Proteins secreted by the human SUIT-2 pancreatic cancer cell line in serum-free medium (1 to 376 of 1880)

SUIT-2 is a human pancreatic adenocarcinoma cell line originally derived from a liver metastasis. The cells were washed and kept overnight in serum-free medium. The conditioned medium was concentrated and analysed by gel-fractionated LC-MS/MS with spectral counting.

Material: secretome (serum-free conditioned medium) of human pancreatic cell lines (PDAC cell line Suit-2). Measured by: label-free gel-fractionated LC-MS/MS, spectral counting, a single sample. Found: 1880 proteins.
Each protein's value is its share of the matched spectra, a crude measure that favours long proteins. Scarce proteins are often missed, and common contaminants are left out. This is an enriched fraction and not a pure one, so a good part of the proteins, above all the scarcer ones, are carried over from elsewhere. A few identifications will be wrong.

- HSP90AA1/HSP90AA2P/HSP90AA4P – Heat shock protein HSP 90-alpha [1.2%]
- HSPA8 – Heat shock cognate 71 kDa protein [1.2%]
- PKM – Pyruvate kinase PKM [0.9%]
- COL6A3 – Collagen alpha-3(VI) chain [0.86%]
- IGFBP7 – Insulin-like growth factor-binding protein 7 [0.84%]
- TKT – Transketolase [0.78%]
- ACTB – Actin, cytoplasmic 1 [0.77%]
- ACTN4 – Alpha-actinin-4 [0.67%]
- THBS1 – Thrombospondin-1 [0.66%]
- ENO1 – Alpha-enolase [0.64%]
- MSN – Moesin [0.63%]
- CLU – Clusterin [0.58%]
- LGALS3BP – Galectin-3-binding protein [0.57%]
- GAPDH/GAPDHS – Glyceraldehyde-3-phosphate dehydrogenase [0.54%]
- HSP90AB1 – Heat shock protein HSP 90-beta [0.54%]
- TGFBI – Transforming growth factor-beta-induced protein ig-h3 [0.51%]
- VCL – Vinculin [0.51%]
- LMNA/SPATA1 – Prelamin-A/C [0.5%]
- ALDOA – Fructose-bisphosphate aldolase A [0.5%]
- APLP2 – Amyloid beta precursor like protein 2 [0.5%]
- FLNB – Filamin-B [0.49%]
- PLAU – Urokinase-type plasminogen activator [0.49%]
- EZR – Ezrin [0.46%]
- EEF2 – Elongation factor 2 [0.45%]
- FLNA – Filamin-A [0.45%]
- APP – Amyloid-beta precursor protein [0.45%]
- GSN/DNAI7 – Gelsolin [0.43%]
- NCL – Nucleolin [0.43%]
- NID1 – Nidogen-1 [0.43%]
- VIM/PRPH – Vimentin [0.42%]
- DPYSL3 – Dihydropyrimidinase-related protein 3 [0.41%]
- QSOX1 – Sulfhydryl oxidase 1 [0.41%]
- HSPA1B/HSPA1A – Heat shock 70 kDa protein 1B [0.4%]
- VCP – Transitional endoplasmic reticulum ATPase [0.39%]
- CLSTN1 – Calsyntenin-1 [0.39%]
- HSPA4 – Heat shock 70 kDa protein 4 [0.39%]
- HSPA5 – Endoplasmic reticulum chaperone BiP [0.38%]
- CLTC – Clathrin heavy chain 1 [0.38%]
- LDHA/LDHAL6A – L-lactate dehydrogenase A chain [0.38%]
- CST1 – Cystatin-SN [0.36%]
- PCSK9 – Proprotein convertase subtilisin/kexin type 9 [0.36%]
- HSPG2 – Basement membrane-specific heparan sulfate proteoglycan core protein [0.34%]
- YWHAZ – 14-3-3 protein zeta/delta [0.34%]
- PLOD1 – Procollagen-lysine,2-oxoglutarate 5-dioxygenase 1 [0.34%]
- TPI1 – Triosephosphate isomerase [0.34%]
- PGK1 – Phosphoglycerate kinase 1 [0.33%]
- STIP1 – Stress-induced-phosphoprotein 1 [0.32%]
- VCAN – Versican core protein [0.32%]
- PLEC – Plectin [0.31%]
- WDR1 – WD repeat-containing protein 1 [0.31%]
- EEF1A1/EEF1A1P5 – Elongation factor 1-alpha 1 [0.3%]
- PSAP – Prosaposin [0.3%]
- HNRNPA2B1 – Heterogeneous nuclear ribonucleoproteins A2/B1 [0.29%]
- CCT3 – T-complex protein 1 subunit gamma [0.29%]
- HEXB – Beta-hexosaminidase subunit beta [0.29%]
- ACLY – ATP-citrate synthase [0.28%]
- CCT8 – T-complex protein 1 subunit theta [0.28%]
- DKK1/DKK2 – Dickkopf-related protein 1 [0.28%]
- MMP7 – Matrilysin [0.28%]
- PDIA4 – Protein disulfide-isomerase A4 [0.28%]
- FUCA2 – Plasma alpha-L-fucosidase [0.27%]
- TUBA1B/TUBAL3/TUBA4B – Tubulin alpha-1B chain [0.27%]
- TUBB4B – Tubulin beta-4B chain [0.27%]
- HSPH1 – Heat shock protein 105 kDa [0.27%]
- NUCB1 – Nucleobindin-1 [0.26%]
- HNF4G – Hepatocyte nuclear factor 4-gamma [0.26%]
- PRDX1 – Peroxiredoxin-1 [0.26%]
- ACTN1 – Alpha-actinin-1 [0.26%]
- PRCP – Lysosomal Pro-X carboxypeptidase [0.25%]
- PYGB – Glycogen phosphorylase, brain form [0.25%]
- PPIA/PPIAL4F/PPIAL4C/… – Peptidyl-prolyl cis-trans isomerase A [0.25%]
- YWHAE – 14-3-3 protein epsilon [0.25%]
- PABPC1/PABPC3/PABPC1L/… – Polyadenylate-binding protein 1 [0.25%]
- FBN1 – Fibrillin-1 [0.24%]
- KRT8 – Keratin, type II cytoskeletal 8 [0.24%]
- ANXA2 – Annexin A2 [0.24%]
- DPYSL2 – Dihydropyrimidinase-related protein 2 [0.23%]
- HMGB1/HMGB1P1 – High mobility group protein B1 [0.23%]
- ERAP1 – Endoplasmic reticulum aminopeptidase 1 [0.22%]
- CD44 – CD44 antigen [0.22%]
- IGFBP4 – Insulin-like growth factor-binding protein 4 [0.22%]
- GPI/SIX5 – Glucose-6-phosphate isomerase [0.22%]
- GDI2 – Rab GDP dissociation inhibitor beta [0.21%]
- TIMP1 – Metalloproteinase inhibitor 1 [0.21%]
- IPO5/RANBP6 – Importin-5 [0.21%]
- HNRNPA1/HNRNPA1L2 – Heterogeneous nuclear ribonucleoprotein A1 [0.21%]
- P4HB – Protein disulfide-isomerase [0.21%]
- FASN – Fatty acid synthase [0.21%]
- CTSC – Dipeptidyl peptidase 1 [0.21%]
- TCP1 – T-complex protein 1 subunit alpha [0.2%]
- RPS27A/UBA52/UBB/… – Ubiquitin-ribosomal protein eS31 fusion protein [0.2%]
- RDX – Radixin [0.2%]
- COL18A1 – Collagen alpha-1(XVIII) chain [0.2%]
- AHNAK – Neuroblast differentiation-associated protein AHNAK [0.2%]
- DPP3 – Dipeptidyl peptidase 3 [0.2%]
- TFRC/TFR2 – Transferrin receptor protein 1 [0.2%]
- NME2 – Nucleoside diphosphate kinase B [0.19%]
- ATIC – Bifunctional purine biosynthesis protein ATIC [0.19%]
- CCT5 – T-complex protein 1 subunit epsilon [0.19%]
- PLOD3 – Multifunctional procollagen lysine hydroxylase and glycosyltransferase LH3 [0.19%]
- LDHB/LDHC – L-lactate dehydrogenase B chain [0.19%]
- SPTAN1 – Spectrin alpha chain, non-erythrocytic 1 [0.18%]
- LAMC1/INCENP – Laminin subunit gamma-1 [0.18%]
- HSP90B1 – Endoplasmin [0.18%]
- CCT4 – T-complex protein 1 subunit delta [0.18%]
- CTTN – Src substrate cortactin [0.18%]
- FKBP4 – Peptidyl-prolyl cis-trans isomerase FKBP4 [0.18%]
- LTA4H – Leukotriene A-4 hydrolase [0.18%]
- CCT7 – T-complex protein 1 subunit eta [0.18%]
- FAT1 – Protocadherin Fat 1 [0.18%]
- GSTP1 – Glutathione S-transferase P [0.18%]
- PLAT – Tissue-type plasminogen activator [0.18%]
- HNRNPK – Heterogeneous nuclear ribonucleoprotein K [0.17%]
- EIF4A1 – Eukaryotic initiation factor 4A-I [0.17%]
- HLA-A – HLA class I histocompatibility antigen, A alpha chain [0.17%]
- NPM1 – Nucleophosmin [0.17%]
- PFN1 – Profilin-1 [0.17%]
- CALR – Calreticulin [0.17%]
- COL6A1 – Collagen alpha-1(VI) chain [0.17%]
- PA2G4 – Proliferation-associated protein 2G4 [0.17%]
- FSCN1 – Fascin [0.17%]
- HTRA1 – Serine protease HTRA1 [0.17%]
- GARS1 – Glycine--tRNA ligase [0.17%]
- NPEPPS/NPEPPSL1 – Puromycin-sensitive aminopeptidase [0.17%]
- KRT18 – Keratin, type I cytoskeletal 18 [0.16%]
- PGAM1 – Phosphoglycerate mutase 1 [0.16%]
- KPNB1 – Importin subunit beta-1 [0.16%]
- ANGPTL2/ANGPTL6 – Angiopoietin-related protein 2 [0.16%]
- GALNT10/GALNTL6 – Polypeptide N-acetylgalactosaminyltransferase 10 [0.16%]
- PLS3 – Plastin-3 [0.16%]
- MET/FRK/SRMS/… – Hepatocyte growth factor receptor [0.16%]
- EIF3B – Eukaryotic translation initiation factor 3 subunit B [0.15%]
- GANAB – Neutral alpha-glucosidase AB [0.15%]
- CTSD – Cathepsin D [0.15%]
- UBA1 – Ubiquitin-like modifier-activating enzyme 1 [0.15%]
- TARS1 – Threonine--tRNA ligase 1, cytoplasmic [0.15%]
- CALU – Calumenin [0.15%]
- GGH – Gamma-glutamyl hydrolase [0.15%]
- CCT2 – T-complex protein 1 subunit beta [0.15%]
- SYNCRIP – Heterogeneous nuclear ribonucleoprotein Q [0.15%]
- CCT6A – T-complex protein 1 subunit zeta [0.15%]
- FAM3C – Protein FAM3C [0.14%]
- CTSH – Pro-cathepsin H [0.14%]
- PDCD6IP – Programmed cell death 6-interacting protein [0.14%]
- ILF3 – Interleukin enhancer-binding factor 3 [0.14%]
- CFL1 – Cofilin-1 [0.14%]
- LOXL2 – Lysyl oxidase homolog 2 [0.14%]
- THBS2 – Thrombospondin-2 [0.14%]
- MYH9 – Myosin-9 [0.14%]
- AHCY – Adenosylhomocysteinase [0.14%]
- PSMA6 – Proteasome subunit alpha type-6 [0.14%]
- AARS1 – Alanine--tRNA ligase, cytoplasmic [0.14%]
- DAG1 – Dystroglycan 1 [0.14%]
- PDIA3 – Protein disulfide-isomerase A3 [0.14%]
- ALCAM – CD166 antigen [0.14%]
- PFAS – Phosphoribosylformylglycinamidine synthase [0.14%]
- CST3 – Cystatin-C [0.14%]
- CAP1/CAP2 – Adenylyl cyclase-associated protein 1 [0.13%]
- DDB1 – DNA damage-binding protein 1 [0.13%]
- CAST – Calpastatin [0.13%]
- CCN1 – CCN family member 1 [0.13%]
- PPP2R1A – Serine/threonine-protein phosphatase 2A 65 kDa regulatory subunit A alpha isoform [0.13%]
- SEMA3C – Semaphorin-3C [0.13%]
- LDLR – Low-density lipoprotein receptor [0.13%]
- PSMD2 – 26S proteasome non-ATPase regulatory subunit 2 [0.13%]
- PARK7 – Parkinson disease protein 7 [0.12%]
- TPM3 – Tropomyosin alpha-3 chain [0.12%]
- LGMN – Legumain [0.12%]
- PROS1 – Vitamin K-dependent protein S [0.12%]
- GALNT2/GALNT4 – Polypeptide N-acetylgalactosaminyltransferase 2 [0.12%]
- EEF1G – Elongation factor 1-gamma [0.12%]
- HEXA – Beta-hexosaminidase subunit alpha [0.12%]
- GALNT7 – N-acetylgalactosaminyltransferase 7 [0.12%]
- LAMA5 – Laminin subunit alpha-5 [0.12%]
- IGFBP6 – Insulin-like growth factor-binding protein 6 [0.12%]
- YWHAQ – 14-3-3 protein theta [0.12%]
- SLC3A2 – Amino acid transporter heavy chain SLC3A2 [0.12%]
- YWHAB – 14-3-3 protein beta/alpha [0.12%]
- ANXA1 – Annexin A1 [0.12%]
- SDCBP – Syntenin-1 [0.12%]
- KARS1 – Lysine--tRNA ligase [0.12%]
- PEBP1 – Phosphatidylethanolamine-binding protein 1 [0.12%]
- GMPS – GMP synthase [glutamine-hydrolyzing] [0.12%]
- TIMP2 – Metalloproteinase inhibitor 2 [0.12%]
- PGM1 – Phosphoglucomutase-1 [0.12%]
- SIL1 – Nucleotide exchange factor SIL1 [0.12%]
- GSTO1 – Glutathione S-transferase omega-1 [0.12%]
- PSMA1 – Proteasome subunit alpha type-1 [0.12%]
- CSE1L – Exportin-2 [0.12%]
- IDH1 – Isocitrate dehydrogenase [NADP] cytoplasmic [0.11%]
- CFB – Complement factor B [0.11%]
- LOX – Protein-lysine 6-oxidase [0.11%]
- PCDH1 – Protocadherin-1 [0.11%]
- MAN2A1 – Alpha-mannosidase 2 [0.11%]
- SND1 – Staphylococcal nuclease domain-containing protein 1 [0.11%]
- B2M – Beta-2-microglobulin [0.11%]
- CLIC1 – Chloride intracellular channel protein 1 [0.11%]
- XRCC6 – X-ray repair cross-complementing protein 6 [0.11%]
- YARS1 – Tyrosine--tRNA ligase, cytoplasmic [0.11%]
- EIF4B – Eukaryotic translation initiation factor 4B [0.11%]
- PFKP – ATP-dependent 6-phosphofructokinase, platelet type [0.11%]
- TXNRD1 – Thioredoxin reductase 1, cytoplasmic [0.11%]
- EIF3A – Eukaryotic translation initiation factor 3 subunit A [0.11%]
- GOLM1 – Golgi membrane protein 1 [0.11%]
- FSTL1 – Follistatin-related protein 1 [0.11%]
- SPTBN1 – Spectrin beta chain, non-erythrocytic 1 [0.11%]
- AGRN – Agrin [0.11%]
- NASP – Nuclear autoantigenic sperm protein [0.11%]
- KTN1 – Kinectin [0.11%]
- PROCR – Endothelial protein C receptor [0.11%]
- HYOU1 – Hypoxia up-regulated protein 1 [0.11%]
- XRCC5 – X-ray repair cross-complementing protein 5 [0.11%]
- USP14 – Ubiquitin carboxyl-terminal hydrolase 14 [0.11%]
- MAP4 – Microtubule-associated protein 4 [0.11%]
- PSMD1 – 26S proteasome non-ATPase regulatory subunit 1 [0.11%]
- KIF5B/KIF5C/KIF5A – Kinesin-1 heavy chain [0.11%]
- RNPEP – Aminopeptidase B [0.1%]
- ALDH1A3 – Retinaldehyde dehydrogenase 3 [0.1%]
- WARS1 – Tryptophan--tRNA ligase, cytoplasmic [0.1%]
- DDX39B – Spliceosome RNA helicase DDX39B [0.1%]
- SFPQ – Splicing factor, proline- and glutamine-rich [0.1%]
- C3/METTL18 – Complement C3 [0.1%]
- PRSS23 – Serine protease 23 [0.1%]
- RACK1 – Small ribosomal subunit protein RACK1 [0.1%]
- EIF5A/EIF5AL1 – Eukaryotic translation initiation factor 5A-1 [0.099%]
- CACYBP – Calcyclin-binding protein [0.099%]
- YBX1/YBX2 – Y-box-binding protein 1 [0.099%]
- IGF2 – Insulin-like growth factor 2 [0.099%]
- EML4 – Echinoderm microtubule-associated protein-like 4 [0.097%]
- PREP – Prolyl endopeptidase [0.097%]
- ARCN1 – Coatomer subunit delta [0.097%]
- TALDO1 – Transaldolase [0.097%]
- RAN – GTP-binding nuclear protein Ran [0.097%]
- ERAP2 – Endoplasmic reticulum aminopeptidase 2 [0.097%]
- STC2 – Stanniocalcin-2 [0.095%]
- ANXA5 – Annexin A5 [0.095%]
- CBR1 – Carbonyl reductase [NADPH] 1 [0.095%]
- COTL1 – Coactosin-like protein [0.095%]
- GRN – Progranulin [0.095%]
- NONO – Non-POU domain-containing octamer-binding protein [0.093%]
- KHSRP – Far upstream element-binding protein 2 [0.093%]
- COCH – Cochlin [0.093%]
- HS3ST1 – Heparan sulfate glucosamine 3-O-sulfotransferase 1 [0.093%]
- COPB2 – Coatomer subunit beta' [0.09%]
- MTAP – S-methyl-5'-thioadenosine phosphorylase [0.09%]
- MTHFD1 – C-1-tetrahydrofolate synthase, cytoplasmic [0.09%]
- PTMA – Prothymosin alpha [0.09%]
- YWHAG – 14-3-3 protein gamma [0.09%]
- LTBP3 – Latent-transforming growth factor beta-binding protein 3 [0.09%]
- PSMA7/PSMA8 – Proteasome subunit alpha type-7 [0.09%]
- PPIB – Peptidyl-prolyl cis-trans isomerase B [0.088%]
- TPM4 – Tropomyosin alpha-4 chain [0.088%]
- NRP2 – Neuropilin-2 [0.088%]
- PGD – 6-phosphogluconate dehydrogenase, decarboxylating [0.088%]
- PTPRF – Receptor-type tyrosine-protein phosphatase F [0.088%]
- TNNC2 – Troponin C, skeletal muscle [0.088%]
- LAMB1 – Laminin subunit beta-1 [0.088%]
- LAMB2/LAMB4 – Laminin subunit beta-2 [0.086%]
- FBLN1 – Fibulin-1 [0.086%]
- IGFBP1 – Insulin-like growth factor-binding protein 1 [0.086%]
- RARS1 – Arginine--tRNA ligase, cytoplasmic [0.086%]
- NRP1 – Neuropilin-1 [0.086%]
- PSMD3 – 26S proteasome non-ATPase regulatory subunit 3 [0.086%]
- HMGB2 – High mobility group protein B2 [0.086%]
- FABP5 – Fatty acid-binding protein 5 [0.086%]
- PYGL – Glycogen phosphorylase, liver form [0.086%]
- THOP1 – Thimet oligopeptidase [0.086%]
- PPA1 – Inorganic pyrophosphatase [0.086%]
- PRDX6 – Peroxiredoxin-6 [0.084%]
- CHID1 – Chitinase domain-containing protein 1 [0.084%]
- TPP2 – Tripeptidyl-peptidase 2 [0.084%]
- PSMB3 – Proteasome subunit beta type-3 [0.084%]
- TPP1 – Tripeptidyl-peptidase 1 [0.084%]
- FARSB – Phenylalanine--tRNA ligase beta subunit [0.084%]
- TRIM28 – Transcription intermediary factor 1-beta [0.082%]
- PSMA3 – Proteasome subunit alpha type-3 [0.082%]
- HSPA13 – Heat shock 70 kDa protein 13 [0.082%]
- LMNB1 – Lamin-B1 [0.082%]
- PGM2 – Phosphopentomutase [0.082%]
- SSB – Lupus La protein [0.082%]
- OLA1 – Obg-like ATPase 1 [0.082%]
- RPS3 – Small ribosomal subunit protein uS3 [0.08%]
- RPSA – Small ribosomal subunit protein uS2 [0.08%]
- CD109/CCDC138 – CD109 antigen [0.08%]
- PNP – Purine nucleoside phosphorylase [0.08%]
- HSPB1 – Heat shock protein beta-1 [0.08%]
- PSMA4 – Proteasome subunit alpha type-4 [0.08%]
- G3BP1 – Ras GTPase-activating protein-binding protein 1 [0.08%]
- PSAT1 – Phosphoserine aminotransferase [0.08%]
- HNRNPC/HNRNPCL4/HNRNPCL1/… – Heterogeneous nuclear ribonucleoproteins C1/C2 [0.08%]
- DHX9 – ATP-dependent RNA helicase A [0.08%]
- EPHA4 – Ephrin type-A receptor 4 [0.08%]
- COPB1 – Coatomer subunit beta [0.08%]
- IPO7 – Importin-7 [0.08%]
- NARS1 – Asparagine--tRNA ligase, cytoplasmic [0.078%]
- ITGB4 – Integrin beta-4 [0.078%]
- IDE – Insulin-degrading enzyme [0.078%]
- SULF2 – Extracellular sulfatase Sulf-2 [0.078%]
- GCLC – Glutamate--cysteine ligase catalytic subunit [0.078%]
- ASNS – Asparagine synthetase [glutamine-hydrolyzing] [0.078%]
- PSMB1 – Proteasome subunit beta type-1 [0.078%]
- IQGAP1 – Ras GTPase-activating-like protein IQGAP1 [0.078%]
- MKI67 – Proliferation marker protein Ki-67 [0.078%]
- FCGBP – IgGFc-binding protein [0.078%]
- XPO1 – Exportin-1 [0.078%]
- LASP1 – LIM and SH3 domain protein 1 [0.075%]
- EIF3C – Eukaryotic translation initiation factor 3 subunit C [0.075%]
- CAPZB – F-actin-capping protein subunit beta [0.075%]
- CTSV – Cathepsin L2 [0.075%]
- CAND1 – Cullin-associated NEDD8-dissociated protein 1 [0.075%]
- AKR1A1 – Aldo-keto reductase family 1 member A1 [0.075%]
- PRMT1/PRMT8 – Protein arginine N-methyltransferase 1 [0.075%]
- PAICS – Bifunctional phosphoribosylaminoimidazole carboxylase/phosphoribosylaminoimidazole succinocarboxamide synthetase [0.073%]
- HNRNPD – Heterogeneous nuclear ribonucleoprotein D0 [0.073%]
- COPG1 – Coatomer subunit gamma-1 [0.073%]
- CCN2 – CCN family member 2 [0.073%]
- RPL10A – Large ribosomal subunit protein uL1 [0.073%]
- GART – Trifunctional purine biosynthetic protein adenosine-3 [0.073%]
- GFPT1/GFPT2 – Glutamine--fructose-6-phosphate aminotransferase [isomerizing] 1 [0.073%]
- TUBB/TUBB8B – Tubulin beta chain [0.073%]
- NOMO2/NOMO3 – BOS complex subunit NOMO2 [0.073%]
- GDA – Guanine deaminase [0.071%]
- VARS1 – Valine--tRNA ligase [0.071%]
- PRKCSH – Glucosidase 2 subunit beta [0.071%]
- RPS3A – Small ribosomal subunit protein eS1 [0.071%]
- SEPTIN9 – Septin-9 [0.071%]
- HNRNPL – Heterogeneous nuclear ribonucleoprotein L [0.071%]
- EIF3L – Eukaryotic translation initiation factor 3 subunit L [0.071%]
- CPVL – Probable serine carboxypeptidase CPVL [0.069%]
- MDK – Midkine [0.069%]
- TNPO1 – Transportin-1 [0.069%]
- SEPTIN7/SEPTIN14 – Septin-7 [0.069%]
- PTPRK – Receptor-type tyrosine-protein phosphatase kappa [0.069%]
- MDH2 – Malate dehydrogenase, mitochondrial [0.067%]
- MCM6 – DNA replication licensing factor MCM6 [0.067%]
- HDGF – Hepatoma-derived growth factor [0.067%]
- AXL – Tyrosine-protein kinase receptor UFO [0.067%]
- COPA – Coatomer subunit alpha [0.067%]
- MANBA – Beta-mannosidase [0.067%]
- HNRNPU – Heterogeneous nuclear ribonucleoprotein U [0.067%]
- DBNL – Drebrin-like protein [0.067%]
- NADSYN1 – Glutamine-dependent NAD(+) synthetase [0.067%]
- ARHGDIA – Rho GDP-dissociation inhibitor 1 [0.067%]
- GLA – Alpha-galactosidase A [0.067%]
- RNASET2 – Ribonuclease T2 [0.067%]
- PSMA5 – Proteasome subunit alpha type-5 [0.067%]
- PCNA – Proliferating cell nuclear antigen [0.067%]
- AP2B1 – AP-2 complex subunit beta [0.067%]
- STRAP – Serine-threonine kinase receptor-associated protein [0.065%]
- EIF2A – Eukaryotic translation initiation factor 2A [0.065%]
- PVR – Poliovirus receptor [0.065%]
- ISYNA1 – Inositol-3-phosphate synthase 1 [0.065%]
- ME1 – NADP-dependent malic enzyme [0.065%]
- RUVBL1 – RuvB-like 1 [0.065%]
- PRMT5 – Protein arginine N-methyltransferase 5 [0.065%]
- PSMC2 – 26S proteasome regulatory subunit 7 [0.065%]
- VPS35 – Vacuolar protein sorting-associated protein 35 [0.065%]
- MINPP1 – Multiple inositol polyphosphate phosphatase 1 [0.062%]
- YWHAH – 14-3-3 protein eta [0.062%]
- GDF15 – Growth/differentiation factor 15 [0.062%]
- PLS1 – Plastin-1 [0.062%]
- SOD1 – Superoxide dismutase [Cu-Zn] [0.062%]
- PSMB8 – Proteasome subunit beta type-8 [0.062%]
- ALDOC – Fructose-bisphosphate aldolase C [0.062%]
- CTSZ – Cathepsin Z [0.062%]
- PSMA2 – Proteasome subunit alpha type-2 [0.062%]
- GLO1 – Lactoylglutathione lyase [0.062%]
- RCN1 – Reticulocalbin-1 [0.06%]
- MSLN – Mesothelin [0.06%]
- HSPD1 – 60 kDa heat shock protein, mitochondrial [0.06%]
- AKR1C3/AKR1C4 – Aldo-keto reductase family 1 member C3 [0.06%]
- OSMR – Oncostatin-M-specific receptor subunit beta [0.06%]
- CANX – Calnexin [0.06%]
- RBMX/RBMXL2/RBMXL3 – RNA-binding motif protein, X chromosome [0.06%]
- MMP1 – Interstitial collagenase [0.06%]
- RPL5 – Large ribosomal subunit protein uL18 [0.06%]

Chaperones (HSP90, HSC70) and glycolytic enzymes rank highest, along with secreted matrix-related proteins such as collagen VI α3, IGFBP7, thrombospondin-1 and TGFBI. The large share of intracellular proteins suggests some release from cells during the overnight incubation.